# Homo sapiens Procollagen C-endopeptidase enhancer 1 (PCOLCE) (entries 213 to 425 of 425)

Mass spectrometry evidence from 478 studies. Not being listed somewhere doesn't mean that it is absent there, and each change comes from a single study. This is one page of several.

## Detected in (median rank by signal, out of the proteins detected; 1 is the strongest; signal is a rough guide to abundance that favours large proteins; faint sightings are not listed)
  HEK293 cells — no. 6600 of 11000 (1 study)

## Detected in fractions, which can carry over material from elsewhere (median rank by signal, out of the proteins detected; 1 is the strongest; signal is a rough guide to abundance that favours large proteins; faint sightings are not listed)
  ASC52telo cells, extracellular vesicles — no. 7 of 3700 (1 study)
  mesenchymal stromal cells, extracellular vesicles — no. 19 of 2200 (1 study)
  dental pulp stem cells, culture medium — no. 23 of 2300 (1 study)
  breast fibroblasts, extracellular vesicles — no. 18 of 1100 (1 study)
  mesenchymal stem cells, culture medium — no. 32 of 950 (1 study)
  aorta, heparin cation exchange peak — no. 45 of 1900 (1 study)
  iPSC-derived cardiomyocytes, culture medium — no. 43 of 1500 (1 study)
  LN-229 cells, culture medium — no. 16 of 200 (1 study)
  cancer-associated fibroblasts, culture medium — no. 55 of 2300 (2 studies, 39 to 71)
  adipose-derived stem cells, culture medium — no. 31 of 700 (1 study)
  LN-308 cells, culture medium — no. 39 of 1100 (1 study)
  adipocytes, culture medium — no. 48 of 1600 (1 study)
  fibroblasts, culture medium — no. 32 of 620 (1 study)
  bone marrow mesenchymal stromal cells, culture medium — no. 44 of 1100 (2 studies, 32 to 56)
  osteochondral explant culture medium, culture medium — no. 28 of 450 (1 study)
  HS-5 cells, culture medium — no. 61 of 1900 (1 study)
  stem cells from human exfoliated deciduous teeth, culture medium — no. 69 of 2100 (1 study)
  cerebrospinal fluid, bead-enriched fraction — no. 48 of 880 (1 study)
  adipose-derived mesenchymal stromal cells, culture medium — no. 52 of 870 (4 studies, 29 to 120)
  endometrial stromal cells, culture medium — no. 46 of 620 (1 study)
  hBMSC-TERT cells, culture medium — no. 25 of 180 (1 study)
  bone marrow mesenchymal stem cells, culture medium — no. 53 of 760 (2 studies, 27 to 79)
  skin fibroblasts, extracellular vesicles — no. 46 of 520 (1 study)
  articular cartilage explants, culture medium — no. 53 of 460 (1 study)
  mesenchymal stromal cells, culture medium — no. 31 of 150 (1 study)
  AC16 cells, extracellular vesicles — no. 110 of 2000 (1 study)
  adipose-derived mesenchymal stem cells, culture medium — no. 44 of 270 (1 study)
  tumoroids, culture medium — no. 74 of 760 (1 study)
  amniotic mesenchymal stem cells, culture medium — no. 84 of 970 (1 study)
  Wharton's jelly mesenchymal stem cells, culture medium — no. 31 of 120 (1 study)
  dermal fibroblasts, culture medium — no. 120 of 1500 (2 studies, 70 to 160)
  cerebrospinal fluid, extracellular vesicles — no. 110 of 1300 (1 study)
  T98G cells, culture medium — no. 64 of 450 (1 study)
  IMR-90 cells, culture medium — no. 50 of 270 (1 study)
  cardiac fibroblasts, culture medium — no. 40 of 160 (1 study)
  LN-18 cells, culture medium — no. 73 of 510 (1 study)
  synovial fluid, depleted of abundant proteins — no. 61 of 350 (1 study)
  WI-26 fibroblasts, culture medium — no. 150 of 2000 (1 study)
  amniotic fluid, depleted of abundant proteins (Homo sapiens with Human cytomegalovirus) — no. 110 of 960 (1 study)
  cerebrospinal fluid, depleted of abundant proteins — no. 95 of 750 (3 studies, 59 to 130)
  neuroblastoma tumoroids, culture medium — no. 130 of 1200 (1 study)
  3D bone model, culture medium — no. 190 of 2300 (1 study)
  dermis, salt-extractable matrix — no. 110 of 640 (1 study)
  Man-13 embryonic stem cells, culture medium — no. 210 of 2300 (1 study)
  NB-19 cells, culture medium — no. 130 of 750 (1 study)
  pericardial fluid, depleted of abundant proteins — no. 110 of 380 (1 study)
  cerebral organoids, extracellular vesicles — no. 210 of 1300 (1 study)
  cardiac progenitor cells, extracellular vesicles — no. 200 of 1100 (1 study)
  induced pluripotent stem cells, culture medium — no. 250 of 1600 (1 study)
  MRC-5 cells, extracellular vesicles — no. 180 of 860 (2 studies, 130 to 240)
  blood serum, depleted of abundant proteins — no. 210 of 1100 (2 studies, 190 to 230)
  engineered vascular tissue, ECM-enriched extract (guanidine) — no. 580 of 7800 (1 study)
  blood plasma, depleted of abundant proteins — no. 220 of 1000 (10 studies, middle half 200 to 240)
  aorta, whole extract — no. 240 of 1200 (1 study)
  aortic valve, core matrisome extract — no. 190 of 740 (1 study)
  pancreatic stellate cells, culture medium — no. 340 of 2100 (1 study)
  iPSC-derived cardiac fibroblast matrix, decellularized extracellular matrix — no. 580 of 5700 (1 study)
  glioblastoma cells, culture medium — no. 370 of 2300 (2 studies, 210 to 530)
  skin, cellular extract — no. 310 of 1500 (1 study)
  HEK293 cells, culture medium — no. 350 of 1900 (2 studies, 26 to 680)
  neuroblastoma xenograft, plasma membrane — no. 590 of 4300 (1 study)
  colorectal cancer cell lines, culture medium — no. 670 of 4100 (1 study)
  lung cancer cell lines, culture medium — no. 690 of 4100 (1 study)
  engineered vascular tissue, soluble extract — no. 1000 of 8100 (1 study)
  fibroblasts, mitochondria — no. 580 of 2300 (1 study)
  foreskin fibroblasts, cytoplasm — no. 1100 of 5900 (1 study)
  SK-N-BE(2)-C cells, plasma membrane — no. 1000 of 4900 (1 study)
  fibroblasts, organelles — no. 1200 of 6700 (1 study)
  pancreatic cancer cell lines, culture medium — no. 940 of 4100 (1 study)
  fibroblasts, mitochondria-enriched membranes — no. 820 of 3100 (1 study)
  NBL-S cells, plasma membrane — no. 1100 of 4800 (1 study)
  NLF cells, plasma membrane — no. 1100 of 4300 (1 study)
  fibroblasts, organelles (Homo sapiens with Murine respirovirus) — no. 1300 of 6700 (1 study)
  IMR-90 cells, insoluble fraction — no. 1400 of 7300 (1 study)
  fibroblasts, nucleus — no. 1400 of 6600 (1 study)
  fibroblasts, nucleus (Homo sapiens with Murine respirovirus) — no. 1500 of 6600 (1 study)
  IMR-90 cells, soluble fraction — no. 1600 of 7100 (1 study)
  SW480 cells, culture medium — no. 1400 of 5100 (1 study)
  HBEC34-KT cells, culture medium — no. 1400 of 5000 (1 study)

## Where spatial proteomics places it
  endoplasmic reticulum (UniProt gives secreted) — MRC-5 cells
  nucleus (UniProt gives secreted) — SGBS adipocytes

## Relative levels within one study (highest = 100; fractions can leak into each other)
  autonomic ganglia cancer cell lines 100, central nervous system cancer cell lines 78, bone cancer cell lines 60, soft tissue cancer cell lines 15, down to stomach cancer cell lines 4
  MDA-MB-157 cells 100, SUM149PT cells 16, HCC1143 cells 10, CAL-51 cells 10, down to T47D cells 9
  foreskin fibroblasts 100, embryoid bodies 10, induced pluripotent stem cells 9
  foreskin fibroblasts 100, embryoid bodies 45, embryonic stem cells 30
  foreskin fibroblasts 100, embryoid bodies 36, embryonic stem cells 32
  foreskin fibroblasts 100
  fibroblastic foci 100, mature scar 17
  skull 100, pelvis 42, vertebra 29
  SNU-182 cells 100, HuH-6 cells 40, PH5CH hepatocytes 8, HepG2 cells 1, down to Huh7 cells 1
  cancer-associated fibroblasts culture medium 100, colorectal cancer cell lines culture medium 23, lung cancer cell lines culture medium 23, pancreatic cancer cell lines culture medium 17
  SNU-182 cells 100, Huh-6 cells 40, PH5CH cells 8, HepG2 cells 1, down to Huh7 cells 1
  fractions of blood plasma: depleted of abundant proteins 100, whole 43
  GIN8 cells 100, astrocytes 91, GIN28 cells 36
  gastric tumor stroma 100, gastric tumor tissue 30, gastric tumor tissue immune cells 30
  fractions of aorta: whole extract 100, anion exchange early peak 25, anion exchange late peak 20
  fractions of aorta: heparin cation exchange peak 100, whole extract 6, anion exchange late peak 1

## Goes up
  6 Gy irradiation (48 h) vs untreated, in PBRM1 knockout cells — human 1BR3-hTERT immortalized fibroblasts — 2.3× (n=2)
  gefitinib (48 h) vs untreated, both with control siRNA — human A431 epidermoid carcinoma cells — 1.4× (n=3)
  active MSC-EV preparations vs platelet lysate EV control — extracellular vesicles from conditioned medium of human bone marrow mesenchymal stromal cells vs extracellular vesicles prepared from unconditioned platelet lysate-supplemented culture medium — 2.2× (n=3)
  hESC-macrophage engraftment vs no macrophages, day 3 — engineered cardiac microtissues from human embryonic stem cell-derived cardiomyocytes and fibroblasts — 1.9× (n=7)
  hESC-macrophage engraftment vs no macrophages, day 14 — engineered cardiac microtissues from human embryonic stem cell-derived cardiomyocytes and fibroblasts — 2.4× (n=9)
  INCB054329 vs vehicle in DSP-corrected organoids — human pluripotent stem cell-derived cardiac organoids (DM-matured) with corrected DSP gene — 1.8× (n=4)
  development group (neonates and infants) vs children and adults — brain microvessels isolated from post-mortem human cortex — 8.1× (n=10)
  colorectal cancer vs adenoma — colorectal carcinoma tissue vs colorectal adenoma tissue — 3.9× (n=30)
  wild-type anastellin (30 µM, 24 h) vs untreated — conditioned basal media from primary human coronary artery smooth muscle cells — 3.1× (n=3)
  L37AY40A mutant anastellin (30 µM, 24 h) vs untreated — conditioned basal media from primary human coronary artery smooth muscle cells — 4× (n=3)
  embryoid body differentiation vs undifferentiated stem cells — embryoid bodies differentiated from human H9 embryonic stem cells vs human H9 embryonic stem cells — 1.5× (n=3)
  doxycycline-induced EWSR1-FLI1 knockdown vs untreated — human EW-22 Ewing sarcoma cells with doxycycline-inducible EWSR1-FLI1 shRNA — 3.9× (n=3)
  replicative senescent vs proliferative cells — human IMR90 lung fibroblasts — 1.6× (n=4)
  day 4 vs day 0 of neuronal differentiation — H9 human embryonic stem cells differentiating into induced neurons by NGN2 induction — 1.6× (n=2)
  Crohn's disease vs healthy control — intestinal biopsies (ileum or colon) from newly diagnosed, treatment-naive patients and healthy controls — 1.7× (n=67)
  pitavastatin (24 h) vs DMSO, in LacZ-expressing cells — chronically BRAF-inhibitor adapted human K029A melanoma cells — 2× (n=3)
  day 34 vs day 22 of differentiation — kidney organoids differentiated from human induced pluripotent stem cells — 3.2× (n=3)
  hepatocellular carcinoma tumor vs adjacent non-tumor tissue — liver tissue from patients with hepatocellular carcinoma — 2.6× (n=124)
  idiopathic pulmonary fibrosis vs control — lung tissue biopsies from adult patients — 1.7× (n=11)
  TGF-β1 vs untreated — human LX-2 hepatic stellate cell line lysates — 2.4× (n=6)
  pancreatic ductal adenocarcinoma vs normal — formalin-fixed paraffin-embedded pancreas tissue from people — 7.6× (n=9)
  retinoic acid (7 days) vs vehicle — human SH-SY5Y neuroblastoma cells — 2× (n=3)
  differentiated vs undifferentiated, wild type — human SH-SY5Y neuroblastoma cells — 1.9× (n=3)
  retinoic acid in 10% FBS for 6 days vs undifferentiated — human SH-SY5Y neuroblastoma cells — 4.8× (n=3)
  retinoic acid then retinoic acid plus TPA in 10% FBS for 6 days vs undifferentiated — human SH-SY5Y neuroblastoma cells — 3.6× (n=3)
  retinoic acid in 3% FBS for 6 days vs undifferentiated — human SH-SY5Y neuroblastoma cells — 5.2× (n=3)
  retinoic acid then retinoic acid plus TPA in 3% FBS for 6 days vs undifferentiated — human SH-SY5Y neuroblastoma cells — 4.4× (n=3)
  doxycycline-induced EWSR1-FLI1 knockdown vs untreated — human SK-ES-1 Ewing sarcoma cells with doxycycline-inducible EWSR1-FLI1 shRNA — 2.2× (n=3)
  keloid scar vs adjacent normal skin — normal skin tissue adjacent to keloid scars from patients — 3.5× (n=6)
  VZV infection (22 h) vs uninfected — human SK-N-BE2 neuroblastoma cells — 2.3× (n=4)
  VZV infection (30 h) vs uninfected — human SK-N-BE2 neuroblastoma cells — 2.2× (n=4)
  MZ1-resistant vs parental — human SUM159 breast cancer cells — 2.1× (n=4)
  recipients 4 weeks after transplantation vs donors before transplantation — urine of people in living kidney transplantation — 2.9× (n=23)
  reconditioning with whole blood vs decellularized — tissue-engineered human veins — 3.2× (n=15)
  osteoblastic vs osteolytic prostate cancer bone metastasis — decalcified lumbar vertebral cancellous bone from human cadavers — 1.4× (n=14)

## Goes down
  riboflavin-deficient vs 1 µM riboflavin medium, 96 h — human A375 melanoma cells — 1.5× (n=5)
  CR-1-31-B (10 nM, 36 h) vs DMSO — human A375 melanoma cells — quantified only in A375 DMSO (n=4)
  BRAF-inhibitor-resistant A375R vs parental A375, both DMSO-treated — BRAF-inhibitor-resistant human A375R melanoma cells selected with PLX4032 vs human A375 melanoma cells — 1.9× (n=4)
  HSL siRNA knockdown vs control GFP siRNA — conditioned medium of human adipocytes differentiated in culture from adipose-derived stem cells — 1.6× (n=8)
  about 26 weeks vs about 20 weeks of gestation — albumin-depleted amniotic fluid from pregnant women — 1.7× (n=7)
  about 31-33 weeks vs about 20 weeks of gestation — albumin-depleted amniotic fluid from pregnant women — 2× (n=7)
  term vs second trimester gestation — extracellular vesicles isolated from human amniotic fluid — 4.1× (n=6)
  activated platelet-rich plasma vs platelet-poor plasma — blood plasma fractions of elderly patients after depletion of abundant proteins — 1.5× (n=32)
  COVID-19 patients vs healthy controls — high-abundance-protein-depleted serum from adult humans — 1.4× (n=7)
  first postoperative day vs before surgery — serum of patients undergoing elective major surgery — 1.5× (n=20)
  CHIR99021 vs untreated — concentrated conditioned medium of human bone marrow-derived multipotent stromal cells cultured in serum-free medium — 1.7× (n=4)
  CHIR99021 plus IFN-gamma vs untreated — concentrated conditioned medium of human bone marrow-derived multipotent stromal cells cultured in serum-free medium — 1.9× (n=4)
  1% blood spike-in vs no blood — cerebrospinal fluid from human donors — 5.8× (n=4)
  normotensive pregnancy vs non-pregnant — cerebrospinal fluid of adult women — 3.9× (n=29)
  preeclamptic pregnancy vs non-pregnant — cerebrospinal fluid of adult women — 3.9× (n=29)
  subarachnoid hemorrhage vs control — cerebrospinal fluid from human patients — 1.9× (n=4)
  LIN28B siRNA vs non-targeting control siRNA — human Daoy medulloblastoma cells — 1.8× (n=3)
  rosiglitazone vs solvent control — adipocytes differentiated in culture from stromal vascular fraction cells of human subcutaneous adipose tissue — 2.2× (n=7)
  HSV-1 RF (3 h) vs mock — cytoplasmic fraction of primary human foreskin fibroblasts — 1.5× (n=3)
  HSV-1 infection 36 h vs 0 h — human gingival fibroblasts cultured in vitro — 2.1× (n=3)
  HSV-1 infection 48 h vs 0 h — human gingival fibroblasts cultured in vitro — 1.8× (n=3)
  HSV-1 infection 72 h vs 0 h — human gingival fibroblasts cultured in vitro — 1.7× (n=3)
  HCMV infection (48 h) vs mock, in wild-type cells — human HFF-1 foreskin fibroblasts — 6.5× (n=4)
  HCMV infection (72 h) vs mock, in wild-type cells — human HFF-1 foreskin fibroblasts — 8× (n=4)
  HCMV infection (48 h) vs mock, in ZAP knockout cells — human HFF-1 foreskin fibroblasts — 4.9× (n=4)
  HCMV infection (72 h) vs mock, in ZAP knockout cells — human HFF-1 foreskin fibroblasts — 9.1× (n=4)
  vaccinia virus 18 h vs 18 h mock — human HFFF-TERT fibroblasts — 2.5× (n=3)
  vaccinia virus infection (18 h) vs mock — human HFFF-TERT fibroblasts, cell-surface glycoprotein enrichment — 1.4× (n=2)
  MVA infection (4 h) vs mock-infected — human HFFF-TERT telomerase-immortalised foreskin fibroblasts — 2.8× (n=2)
  MVA infection (8 h) vs mock-infected — human HFFF-TERT telomerase-immortalised foreskin fibroblasts — 5.9× (n=2)
  MVA infection (12 h) vs mock-infected — human HFFF-TERT telomerase-immortalised foreskin fibroblasts — 9.1× (n=2)
  MVA infection (18 h) vs mock-infected — human HFFF-TERT telomerase-immortalised foreskin fibroblasts — 7.9× (n=2)
  MVA infection with cytosine arabinoside (18 h) vs mock-infected — human HFFF-TERT telomerase-immortalised foreskin fibroblasts — 6.9× (n=2)
  Inflachromene (5 days) vs untreated — proliferative early-passage human IMR90 lung fibroblasts — 2.8× (n=3)
  serum starvation (0.01% FBS, 1 day) vs complete medium — proliferative early-passage human IMR90 lung fibroblasts — 1.7× (n=3)
  hydrogen peroxide (2 h, lysed 24 h later) vs untreated — proliferative early-passage human IMR90 lung fibroblasts — 3.4× (n=3)
  8 uM Bortezomib (4 h) vs untreated, proliferative cells — human IMR90 lung fibroblasts — 1.7× (n=4)
  8 uM Bortezomib (4 h) vs untreated, senescent cells — human IMR90 lung fibroblasts — 1.7× (n=4)
  day 1 vs day 0 of neuronal differentiation — H9 human embryonic stem cells differentiating into induced neurons by NGN2 induction — 1.6× (n=2)
  day 8 vs day 0 of neuronal differentiation — H9 human embryonic stem cells differentiating into induced neurons by NGN2 induction — 2.5× (n=2)
  day 10 vs day 0 of neuronal differentiation — H9 human embryonic stem cells differentiating into induced neurons by NGN2 induction — 4.2× (n=2)
  day 12 vs day 0 of neuronal differentiation — H9 human embryonic stem cells differentiating into induced neurons by NGN2 induction — 6× (n=2)
  iPSC 201B7 vs parental dermal fibroblasts — human induced pluripotent stem cells 201B7 vs human dermal fibroblasts HDF1388 in culture — 22× (n=3)
  hepatocellular carcinoma vs intrahepatic cholangiocarcinoma on normal liver — fresh-frozen tumour tissue from patients with liver or bile duct cancers — 8.3× (n=6)
  cisplatin-resistant vs cisplatin-sensitive — human MDA-MB-231 triple-negative breast cancer cells — 1.8× (n=3)
  cisplatin-resistant vs cisplatin-sensitive — human MDA-MB-231 triple-negative breast cancer cells — 3.4× (n=3)
  IGF1 supplementation vs none, day 5 of differentiation — primary human myotubes differentiated in culture from skeletal muscle myoblasts in serum-free medium — 2.2× (n=4)
  SHP099 vs DMSO — conditioned medium of human pancreatic stellate cells — 1.8× (n=3)
  rosiglitazone vs DMSO (8 days) — in vitro differentiated human SGBS adipocytes — 1.8× (n=3)
  differentiation for 10 days vs undifferentiated, wild type — human SH-SY5Y neuroblastoma cells — 5× (n=3)
  2 days after wounding vs 1 day after wounding — full-thickness skin biopsies from leg wounds of healthy older adults — 1.9× (n=14)
  7 days after wounding vs 1 day after wounding — full-thickness skin biopsies from leg wounds of healthy older adults — 1.8× (n=14)
  Japanese encephalitis virus infection vs mock — human SK-N-SH neuroblastoma cells — 2.6× (n=3)
  West Nile virus infection vs mock — human SK-N-SH neuroblastoma cells — 1.6× (n=3)
  fibroid vs myometrium — uterine fibroid tissue from women undergoing surgery vs uterine myometrium tissue from women undergoing surgery for uterine fibroids — 1.4× (n=39)
  aging vs control — human WI-38 fibroblast cells — 4.4×

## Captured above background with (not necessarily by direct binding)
  AHA-labeled newly synthesized protein enrichment vs methionine-only negative control, both untreated — newly synthesized proteins enriched by click chemistry from culture medium of human A375 melanoma cells — 57× (n=4)
  nanoparticle set A enrichment vs no nanoparticles — human cerebrospinal fluid peptides in the flow-through of mixed-mode anion exchange glycopeptide enrichment — 7.9× (n=2)

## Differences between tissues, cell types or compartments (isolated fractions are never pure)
  embryonal carcinoma cells vs foreskin fibroblasts — Homo sapiens — quantified only in Fibroblasts (n=3)
  anion exchange late peak vs protein extract — guanidine-HCl extracts of thoracic aortic aneurysm tissue from patients — 4.3× lower (n=4)
  anion exchange early peak vs protein extract — guanidine-HCl extracts of thoracic aortic aneurysm tissue from patients — 4.1× lower (n=3)
  heparin cation exchange peak vs protein extract — guanidine-HCl extracts of thoracic aortic aneurysm tissue from patients — 15× higher (n=4)
  CAF secretome vs colorectal cancer cell secretome — Homo sapiens culture medium — 4.9× higher (n=9)
  cancer-associated fibroblasts vs cancer cell lines — Homo sapiens — 24× higher (n=3)
  P1 subpopulation vs unfractionated bulk sEVs — Homo sapiens cardiac progenitor cells extracellular vesicles — 6.3× lower (n=4)
  P2 subpopulation vs unfractionated bulk sEVs — Homo sapiens cardiac progenitor cells extracellular vesicles — 3.8× lower (n=4)
  P3 vs P2 subpopulation — small extracellular vesicles from human cardiac progenitor cell cultures, SEC-separated — 7.1× higher (n=4)
  cultured fibroblasts vs cultured keratinocytes — Homo sapiens — quantified only in fibroblasts (n=5)
  embryonic stem cells vs foreskin fibroblasts — Homo sapiens — quantified only in Fibroblasts (n=3)
  fibroblasts vs iPSCs — Homo sapiens — 11× higher (n=3)
  foreskin fibroblasts vs H9 embryonic stem cells — Homo sapiens — 3.4× higher (n=3)
  foreskin fibroblasts vs HS980 embryonic stem cells — Homo sapiens — 3.1× higher (n=3)
  nuclear vs cytoplasmic fraction, mock-infected — Homo sapiens foreskin fibroblasts — 1.7× lower (n=3)
  tumor cell regions vs cancer-associated fibroblast regions — Homo sapiens — 3.3× lower (n=3)
  extracellular vesicle fraction vs soluble factor fraction — serum-free conditioned medium of human MRC5 lung fibroblasts — 12× lower (n=5)
  stroma vs tumor epithelium — Homo sapiens — 6.2× higher (n=15)
  skull vs pelvis — Homo sapiens — 2.4× higher (n=15)
  skull vs vertebra — Homo sapiens — 3.5× higher (n=15)
  subacromial bursa vs supraspinatus tendon — Homo sapiens — 4.7× lower (n=7)
  synovial fluid vs blood plasma — Homo sapiens — 5.4× higher (n=9)